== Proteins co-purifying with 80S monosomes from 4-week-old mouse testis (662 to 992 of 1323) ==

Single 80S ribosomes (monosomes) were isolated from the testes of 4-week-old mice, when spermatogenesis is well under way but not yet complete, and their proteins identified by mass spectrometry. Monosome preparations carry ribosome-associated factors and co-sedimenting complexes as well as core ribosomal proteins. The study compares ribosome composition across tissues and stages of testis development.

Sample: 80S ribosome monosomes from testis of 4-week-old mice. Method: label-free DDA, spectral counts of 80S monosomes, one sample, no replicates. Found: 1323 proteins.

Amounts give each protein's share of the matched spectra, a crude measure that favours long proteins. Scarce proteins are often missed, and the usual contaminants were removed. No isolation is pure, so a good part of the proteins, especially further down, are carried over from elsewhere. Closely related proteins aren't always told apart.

Pura (Transcriptional activator protein Pur-alpha): 0.043%; Mdh1 (Malate dehydrogenase, cytoplasmic): 0.043%; Hpx (Hemopexin): 0.043%; Atp5po (ATP synthase peripheral stalk subunit OSCP, mitochondrial): 0.043%; Trim27 (Zinc finger protein RFP): 0.043%; Tpi1 (Triosephosphate isomerase): 0.043%; Aoc3 (Amine oxidase [copper-containing] 3): 0.043%; Ncbp2 (Nuclear cap-binding protein subunit 2): 0.043%; Thop1 (Thimet oligopeptidase): 0.043%; Ddx20 (Probable ATP-dependent RNA helicase DDX20): 0.043%; Pfkp (ATP-dependent 6-phosphofructokinase, platelet type): 0.043%; Pdilt (Protein disulfide-isomerase-like protein of the testis): 0.043%; Atp5f1c (ATP synthase F(1) complex subunit gamma, mitochondrial): 0.043%; Eif4e (Eukaryotic translation initiation factor 4E): 0.043%; Ces1d (Carboxylesterase 1D): 0.043%; Cnbp (CCHC-type zinc finger nucleic acid binding protein): 0.043%; Gsta1 (Glutathione S-transferase A1): 0.043%.
Mtch2 (Mitochondrial carrier homolog 2): 0.043%; Ifrd1 (Interferon-related developmental regulator 1): 0.043%; Nsfl1c (NSFL1 cofactor p47): 0.043%; Tpd52l2 (Tumor protein D54): 0.043%; M6pr (Cation-dependent mannose-6-phosphate receptor): 0.043%; Eif2s3y (Eukaryotic translation initiation factor 2 subunit 3, Y-linked): 0.043%; Ap1m1 (AP-1 complex subunit mu-1): 0.043%; Txndc12 (Thioredoxin domain-containing protein 12): 0.043%; Lman1 (Protein ERGIC-53): 0.043%; Nap1l4 (Nucleosome assembly protein 1-like 4): 0.043%; Copg2 (Coatomer subunit gamma-2): 0.043%; Slc25a1 (Tricarboxylate transport protein, mitochondrial): 0.043%; Dynll1 (Dynein light chain 1, cytoplasmic): 0.043%; Snrpa (U1 small nuclear ribonucleoprotein A): 0.043%; Septin7 (Septin-7): 0.043%; Lnpk (Endoplasmic reticulum junction formation protein lunapark): 0.043%; Prrc2c (Protein PRRC2C): 0.043%.
Eif3k (Eukaryotic translation initiation factor 3 subunit K): 0.043%; Adam1b (Disintegrin and metalloproteinase domain-containing protein 1b): 0.043%; Dhrs7 (Dehydrogenase/reductase SDR family member 7): 0.043%; Strap (Serine-threonine kinase receptor-associated protein): 0.043%; Esd (S-formylglutathione hydrolase): 0.043%; Rab5c (Ras-related protein Rab-5C): 0.043%; Sae1 (SUMO-activating enzyme subunit 1): 0.043%; Pfn1 (Profilin-1): 0.043%; Qdpr (Dihydropteridine reductase): 0.043%; Prdx2 (Peroxiredoxin-2): 0.043%; Itgav (Integrin alpha-V): 0.043%; Epb41l3 (Band 4.1-like protein 3): 0.043%; Cttn (Src substrate cortactin): 0.043%; Agpat3 (1-acyl-sn-glycerol-3-phosphate acyltransferase gamma): 0.043%; Cavin3 (Caveolae-associated protein 3): 0.043%; Txndc5 (Thioredoxin domain-containing protein 5): 0.043%; Vat1 (Synaptic vesicle membrane protein VAT-1 homolog): 0.043%.
Nomo1 (BOS complex subunit NOMO1): 0.043%; Dnaaf1 (Dynein axonemal assembly factor 1): 0.043%; Mprip (Myosin phosphatase Rho-interacting protein): 0.043%; Kpna2 (Importin subunit alpha-1): 0.043%; mCG_1035416 (MCG1035416): 0.043%; Impa1 (Inositol monophosphatase 1): 0.043%; Ift140 (Intraflagellar transport protein 140 homolog): 0.043%; Pgd (6-phosphogluconate dehydrogenase, decarboxylating): 0.043%; Paip1 (Polyadenylate-binding protein-interacting protein 1): 0.043%; Eif3j1 (Eukaryotic translation initiation factor 3 subunit J-A): 0.043%; Rsbn1 (Lysine-specific demethylase 9): 0.043%; Bag6 (Large proline-rich protein BAG6): 0.043%; Nup93 (Nuclear pore complex protein Nup93): 0.043%; Cnot9 (CCR4-NOT transcription complex subunit 9): 0.043%; Eps15 (Epidermal growth factor receptor substrate 15): 0.043%; Thoc5 (THO complex subunit 5 homolog): 0.043%; Lztfl1 (Leucine zipper transcription factor-like protein 1): 0.043%.
Srsf10 (Serine/arginine-rich splicing factor 10): 0.043%; Vdac3 (Non-selective voltage-gated ion channel VDAC3): 0.043%; Cyb5a (Cytochrome b5): 0.043%; Anxa1 (Annexin A1): 0.043%; Atp6v1b2 (V-type proton ATPase subunit B, brain isoform): 0.043%; Selenbp1 (Methanethiol oxidase): 0.043%; Wdr18 (WD repeat-containing protein 18): 0.043%; Scamp1 (Secretory carrier-associated membrane protein 1): 0.043%; Fgb (Fibrinogen beta chain): 0.043%; Rbm46 (Probable RNA-binding protein 46): 0.043%; Npm1 (Nucleophosmin): 0.043%; Pigt (GPI-anchor transamidase component PIGT): 0.043%; Zranb2 (Zinc finger Ran-binding domain-containing protein 2): 0.043%; St13 (Hsc70-interacting protein): 0.043%; Atp5pd (ATP synthase peripheral stalk subunit d, mitochondrial): 0.043%; Elob (Elongin-B): 0.036%; Tmed10 (Transmembrane emp24 domain-containing protein 10): 0.036%.
Psme2 (Proteasome activator complex subunit 2): 0.036%; Rab4b (Ras-related protein Rab-4B): 0.036%; Cypt12 (Cysteine-rich perinuclear theca 12): 0.036%; Lypd10 (Ly6/PLAUR domain containing 10): 0.036%; Sart3 (Spliceosome associated factor 3, U4/U6 recycling protein): 0.036%; Pdcd5 (Programmed cell death protein 5): 0.036%; Hacd3 (Very-long-chain (3R)-3-hydroxyacyl-CoA dehydratase 3): 0.036%; Psmb4 (Proteasome subunit beta type-4): 0.036%; Sparc (SPARC): 0.036%; Tln1 (Talin-1): 0.036%; Ddost (Dolichyl-diphosphooligosaccharide--protein glycosyltransferase 48 kDa subunit): 0.036%; Cacybp (Calcyclin-binding protein): 0.036%; Luc7l (Putative RNA-binding protein Luc7-like 1): 0.036%; Sec62 (Translocation protein SEC62): 0.036%; Sypl1 (Synaptophysin-like protein 1): 0.036%; Atp2b1 (Plasma membrane calcium-transporting ATPase 1): 0.036%; Cers3 (Ceramide synthase 3): 0.036%.
Nop58 (Nucleolar protein 58): 0.036%; U2surp (U2 snRNP-associated SURP motif-containing protein): 0.036%; Znf346 (Zinc finger protein 346): 0.036%; Rbmyf9 (RNA-binding motif protein, Y chromosome, family 9): 0.036%; Tcam1 (Intercellular adhesion molecule 1): 0.036%; Smpd4 (Sphingomyelin phosphodiesterase 4): 0.036%; Lgals1 (Galectin-1): 0.036%; Alpl (Alkaline phosphatase, tissue-nonspecific isozyme): 0.036%; Edc3 (Enhancer of mRNA-decapping protein 3): 0.036%; Pum1 (Pumilio homolog 1): 0.036%; Gpd1 (Glycerol-3-phosphate dehydrogenase [NAD(+)], cytoplasmic): 0.036%; Cnot2 (CCR4-NOT transcription complex subunit 2): 0.036%; Hmgcs2 (Hydroxymethylglutaryl-CoA synthase, mitochondrial): 0.036%; Arglu1 (Arginine and glutamate-rich protein 1): 0.036%; Prpf4 (U4/U6 small nuclear ribonucleoprotein Prp4): 0.036%; Marcksl1 (MARCKS-related protein): 0.036%; H1f6 (H1.6 linker histone, cluster member): 0.036%.
Hagh (Hydroxyacylglutathione hydrolase, mitochondrial): 0.036%; Rcn1 (Reticulocalbin-1): 0.036%; Xpo1 (Exportin-1): 0.036%; Nras (GTPase NRas): 0.036%; Tm9sf2 (Transmembrane 9 superfamily member 2): 0.036%; Gna11 (Guanine nucleotide-binding protein subunit alpha-11): 0.036%; Rae1 (mRNA export factor): 0.036%; Tmod3 (Tropomodulin-3): 0.036%; Rab10 (Ras-related protein Rab-10): 0.036%; Calu (Calumenin): 0.036%; Rab21 (Ras-related protein Rab-21): 0.036%; Cavin2 (Caveolae-associated protein 2): 0.036%; Fabp3 (Fatty acid-binding protein, heart): 0.036%; Mapre1 (Microtubule-associated protein RP/EB family member 1): 0.036%; Dnajb11 (DnaJ homolog subfamily B member 11): 0.036%; Eif1a (Eukaryotic translation initiation factor 1A): 0.036%; Pex14 (Peroxisomal membrane protein PEX14): 0.036%.
Tbca (Tubulin-specific chaperone A): 0.036%; Pgrmc2 (Membrane-associated progesterone receptor component 2): 0.036%; Celf1 (CUGBP Elav-like family member 1): 0.036%; Get3 (ATPase GET3): 0.036%; Aldh9a1 (4-trimethylaminobutyraldehyde dehydrogenase): 0.036%; Entpd2 (Ectonucleoside triphosphate diphosphohydrolase 2): 0.036%; Lamp1 (Lysosome-associated membrane glycoprotein 1): 0.036%; Pcbp2 (Poly(rC)-binding protein 2): 0.036%; Tusc3 (Dolichyl-diphosphooligosaccharide--protein glycosyltransferase subunit TUSC3): 0.036%; Khdrbs3 (KH domain-containing, RNA-binding, signal transduction-associated protein 3): 0.036%; Nop2 (28S rRNA (cytosine-C(5))-methyltransferase): 0.036%; Ptgr1 (Prostaglandin reductase 1): 0.036%; Sel1l (Protein sel-1 homolog 1): 0.036%; Abhd6 (Monoacylglycerol lipase ABHD6): 0.036%; Agpat4 (1-acyl-sn-glycerol-3-phosphate acyltransferase delta): 0.036%; Got1 (Aspartate aminotransferase, cytoplasmic): 0.036%; Mdh2 (Malate dehydrogenase, mitochondrial): 0.036%.
Bspry (B box and SPRY domain-containing protein): 0.036%; Rad23b (UV excision repair protein RAD23 homolog B): 0.036%; Rbm39 (RNA-binding protein 39): 0.036%; Aldh7a1 (Alpha-aminoadipic semialdehyde dehydrogenase): 0.036%; Ift43 (Intraflagellar transport protein 43 homolog): 0.036%; Trmt10a (tRNA methyltransferase 10 homolog A): 0.036%; Ropn1l (Ropporin-1-like protein): 0.036%; Dld (Dihydrolipoyl dehydrogenase, mitochondrial): 0.036%; Pgm3 (Phosphoacetylglucosamine mutase): 0.036%; Fads1 (Acyl-CoA (8-3)-desaturase): 0.036%; Irgc (Interferon-inducible GTPase 5): 0.036%; Psma8 (Proteasome subunit alpha type-8): 0.036%; Tacc1 (Transforming acidic coiled-coil-containing protein 1): 0.036%; Ewsr1 (RNA-binding protein EWS): 0.036%; Hmgb2 (High mobility group protein B2): 0.036%; Thoc7 (THO complex subunit 7 homolog): 0.036%; Mesd (LRP chaperone MESD): 0.036%.
Aldh1a2 (Retinal dehydrogenase 2): 0.036%; Elapor1 (Endosome/lysosome-associated apoptosis and autophagy regulator 1): 0.036%; Actl6a (Actin-like protein 6A): 0.036%; Pcyt1a (Choline-phosphate cytidylyltransferase A): 0.036%; Slc25a4 (ADP/ATP translocase 1): 0.036%; Tnp2 (Nuclear transition protein 2): 0.036%; Cisd1 (CDGSH iron-sulfur domain-containing protein 1): 0.036%; Dlst (Dihydrolipoyllysine-residue succinyltransferase component of 2-oxoglutarate dehydrogenase complex, mitochondrial): 0.036%; Shmt1 (Serine hydroxymethyltransferase, cytosolic): 0.036%; Ywhag (14-3-3 protein gamma): 0.036%; Serpinh1 (Serpin H1): 0.036%; Nploc4 (Nuclear protein localization protein 4 homolog): 0.036%; Ywhab (14-3-3 protein beta/alpha): 0.036%; Dnajc21 (DnaJ homolog subfamily C member 21): 0.036%; Dpysl3 (Dihydropyrimidinase-related protein 3): 0.036%; Psma7 (Proteasome subunit alpha type-7): 0.036%; Cul3 (Cullin-3): 0.036%.
Lasp1 (LIM and SH3 domain protein 1): 0.036%; Pcna (Proliferating cell nuclear antigen): 0.036%; Npl (N-acetylneuraminate lyase): 0.036%; Park7 (Parkinson disease protein 7 homolog): 0.036%; Cox4i1 (Cytochrome c oxidase subunit 4 isoform 1, mitochondrial): 0.036%; Cs (Citrate synthase, mitochondrial): 0.036%; Rab18 (Ras-related protein Rab-18): 0.036%; Psma2 (Proteasome subunit alpha type-2): 0.036%; Hmgb1 (High mobility group protein B1): 0.036%; Ctnnb1 (Catenin beta-1): 0.036%; Tomm70 (Mitochondrial import receptor subunit TOM70): 0.036%; Tpm1 (Tropomyosin alpha-1 chain): 0.036%; Srsf4 (Serine/arginine-rich splicing factor 4): 0.036%; Dctn3 (Dynactin subunit 3): 0.036%; Emc2 (ER membrane protein complex subunit 2): 0.036%; RTRAF (RNA transcription, translation and transport factor protein): 0.036%; Paics (Bifunctional phosphoribosylaminoimidazole carboxylase/phosphoribosylaminoimidazole succinocarboxamide synthetase): 0.036%.
Hsd17b12 (Very-long-chain 3-oxoacyl-CoA reductase): 0.036%; Rab7a (Ras-related protein Rab-7a): 0.036%; Rac1 (Ras-related C3 botulinum toxin substrate 1): 0.036%; Arpc1b (Actin-related protein 2/3 complex subunit 1B): 0.036%; Armt1 (Damage-control phosphatase ARMT1): 0.036%; Cyp51a1 (Lanosterol 14-alpha demethylase): 0.036%; Uqcrb (Cytochrome b-c1 complex subunit 7): 0.036%; Ppa1 (Inorganic pyrophosphatase): 0.036%; Fgg (Fibrinogen gamma chain): 0.036%; Arf1 (ADP-ribosylation factor 1): 0.036%; Vapb (Vesicle-associated membrane protein-associated protein B): 0.036%; Nbas (Neuroblastoma amplified sequence): 0.036%; Psat1 (Phosphoserine aminotransferase): 0.036%; Stt3b (Dolichyl-diphosphooligosaccharide--protein glycosyltransferase subunit STT3B): 0.036%; Atp2b4 (Plasma membrane calcium-transporting ATPase 4): 0.036%; Gstm5 (Glutathione S-transferase Mu 5): 0.036%; H4c1 (Histone H4): 0.036%.
Psmd6 (26S proteasome non-ATPase regulatory subunit 6): 0.036%; Psma5 (Proteasome subunit alpha type-5): 0.036%; Ugt1a7 (UDP-glucuronosyltransferase 1A7): 0.036%; Tecr (Very-long-chain enoyl-CoA reductase): 0.036%; Lnpep (Leucyl-cystinyl aminopeptidase): 0.036%; Apoa4 (Apolipoprotein A-IV): 0.036%; Fkbp8 (Peptidyl-prolyl cis-trans isomerase FKBP8): 0.036%; Bag2 (BAG family molecular chaperone regulator 2): 0.036%; Naca (Nascent polypeptide-associated complex subunit alpha): 0.029%; Zc3h15 (Zinc finger CCCH domain-containing protein 15): 0.029%; Pigs (GPI-anchor transamidase component PIGS): 0.029%; Apoh (Beta-2-glycoprotein 1): 0.029%; Arl8b (ADP-ribosylation factor-like protein 8B): 0.029%; Lmf1 (Lipase maturation factor 1): 0.029%; Ptbp2 (Polypyrimidine tract-binding protein 2): 0.029%; Atl1 (Atlastin-1): 0.029%; Hspe1 (10 kDa heat shock protein, mitochondrial): 0.029%.
Psmd5 (26S proteasome non-ATPase regulatory subunit 5): 0.029%; Ggt5 (Glutathione hydrolase 5 proenzyme): 0.029%; Fubp1 (Far upstream element-binding protein 1): 0.029%; Pbk (Lymphokine-activated killer T-cell-originated protein kinase): 0.029%; Spa17 (Sperm surface protein Sp17): 0.029%; Cops5 (COP9 signalosome complex subunit 5): 0.029%; Adpgk (ADP-dependent glucokinase): 0.029%; Clic1 (Chloride intracellular channel protein 1): 0.029%; Slc44a2 (Choline transporter-like protein 2): 0.029%; Amhr2 (Anti-Muellerian hormone type-2 receptor): 0.029%; Gpaa1 (GPI-anchor transamidase component GPAA1): 0.029%; Ddah1 (N(G),N(G)-dimethylarginine dimethylaminohydrolase 1): 0.029%; Acyp1 (Acylphosphatase-1): 0.029%; Ppp5c (Serine/threonine-protein phosphatase 5): 0.029%; Myo6 (Unconventional myosin-VI): 0.029%; Sec31a (Protein transport protein Sec31A): 0.029%; Acadvl (Very long-chain specific acyl-CoA dehydrogenase, mitochondrial): 0.029%.
Pebp4 (Phosphatidylethanolamine-binding protein 4): 0.029%; Ube2v2 (Ubiquitin-conjugating enzyme E2 variant 2): 0.029%; Srp9 (Signal recognition particle 9 kDa protein): 0.029%; Nup210l (Nuclear pore membrane glycoprotein 210-like): 0.029%; Chmp1a (Charged multivesicular body protein 1a): 0.029%; Clptm1 (Putative lipid scramblase CLPTM1): 0.029%; Tra2b (Transformer-2 protein homolog beta): 0.029%; Qki (KH domain-containing RNA-binding protein QKI): 0.029%; Thoc6 (THO complex subunit 6 homolog): 0.029%; Fads2 (Acyl-CoA 6-desaturase): 0.029%; Serpina3k (Serine protease inhibitor A3K): 0.029%; Celf2 (CUGBP Elav-like family member 2): 0.029%; Cdkn2aip (CDKN2A-interacting protein): 0.029%; Faf2 (FAS-associated factor 2): 0.029%; Atp5pf (ATP synthase peripheral stalk subunit F6, mitochondrial): 0.029%; Rai14 (Ankycorbin): 0.029%; Ptges3 (Prostaglandin E synthase 3): 0.029%.
Csnk2a1 (Casein kinase II subunit alpha): 0.029%; Bag1 (BAG family molecular chaperone regulator 1): 0.029%; Dnajc10 (DnaJ homolog subfamily C member 10): 0.029%; Septin14 (Septin-14): 0.029%; Sil1 (Nucleotide exchange factor SIL1): 0.029%; Gml2 (UPAR/Ly6 domain-containing protein): 0.029%; Farsa (Phenylalanine--tRNA ligase alpha subunit): 0.029%; Ppig (Peptidyl-prolyl cis-trans isomerase G): 0.029%; Rhox8 (Reproductive homeobox 8): 0.029%; Retreg2 (Reticulophagy regulator 2): 0.029%; Ermp1 (Endoplasmic reticulum metallopeptidase 1): 0.029%; Ythdf2 (YTH domain-containing family protein 2): 0.029%; Myl6b (Myosin light chain 6B): 0.029%; Sf3b5 (Splicing factor 3B subunit 5): 0.029%; Hdac1 (Histone deacetylase 1): 0.029%; Dad1 (Dolichyl-diphosphooligosaccharide--protein glycosyltransferase subunit DAD1): 0.029%; Plin3 (Perilipin-3): 0.029%.
H3-3a (Histone H3.3): 0.029%; Rsrc2 (Arginine/serine-rich coiled-coil protein 2): 0.029%; Msi1 (RNA-binding protein Musashi homolog 1): 0.029%; Tm9sf5 (Transmembrane 9 superfamily member): 0.029%; Nelfe (Negative elongation factor E): 0.029%; Rpl39l (Large ribosomal subunit protein eL39-like): 0.029%; Tmem258 (Dolichyl-diphosphooligosaccharide--protein glycosyltransferase subunit TMEM258): 0.029%; Rpl39 (Large ribosomal subunit protein eL39): 0.029%; Ly6k (Lymphocyte antigen 6K): 0.029%; Gcn1 (Stalled ribosome sensor GCN1): 0.029%; Rps27l (Small ribosomal subunit protein eS27-like): 0.029%; Chchd2 (Coiled-coil-helix-coiled-coil-helix domain-containing protein 2): 0.029%; Prpf40a (Pre-mRNA-processing factor 40 homolog A): 0.029%; Zmynd10 (Zinc finger MYND domain-containing protein 10): 0.029%; Prpf3 (U4/U6 small nuclear ribonucleoprotein Prp3): 0.029%; Colgalt1 (Procollagen galactosyltransferase 1): 0.029%; Rbm17 (Splicing factor 45): 0.029%.
Prpf31 (U4/U6 small nuclear ribonucleoprotein Prp31): 0.029%; Cnot10 (CCR4-NOT transcription complex subunit 10): 0.029%; Tdrd9 (ATP-dependent RNA helicase TDRD9): 0.029%; Wdr35 (WD repeat-containing protein 35): 0.029%; Hnrnpll (Heterogeneous nuclear ribonucleoprotein L-like): 0.029%; Poc1a (POC1 centriolar protein homolog A): 0.029%; Scaf4 (SR-related and CTD-associated factor 4): 0.029%; Hnrnpdl (Heterogeneous nuclear ribonucleoprotein D-like): 0.029%; Fam3c (Protein FAM3C): 0.029%; Dnajb6 (DnaJ homolog subfamily B member 6): 0.029%; Znf593 (Zinc finger protein 593): 0.029%; Ergic3 (Endoplasmic reticulum-Golgi intermediate compartment protein 3): 0.029%; Tfg (TFG protein): 0.029%; Hnrnpa0 (Heterogeneous nuclear ribonucleoprotein A0): 0.029%; Rhoa (Transforming protein RhoA): 0.029%; Ddah2 (Putative hydrolase DDAH2): 0.029%; Ttr (Transthyretin): 0.029%.
Cdc42 (Cell division control protein 42 homolog): 0.029%; Csnk2b (Casein kinase II subunit beta): 0.029%; Rer1 (Protein RER1): 0.029%; Acsl1 (Long-chain-fatty-acid--CoA ligase 1): 0.029%; Apmap (Adipocyte plasma membrane-associated protein): 0.029%; Ncln (BOS complex subunit NCLN): 0.029%; Prps1 (Ribose-phosphate pyrophosphokinase 1): 0.029%; Llph (Protein LLP homolog): 0.029%.